== PRKAA1 (Acetyl-CoA carboxylase kinase), Macaca fascicularis ==

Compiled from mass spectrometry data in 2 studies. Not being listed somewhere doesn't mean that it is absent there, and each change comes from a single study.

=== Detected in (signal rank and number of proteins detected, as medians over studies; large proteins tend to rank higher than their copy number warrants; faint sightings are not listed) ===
  liver | #1500 of 4300 (1 study)
  spinal cord | #1700 of 5200 (1 study)
  cerebral cortex | #2400 of 5300 (1 study)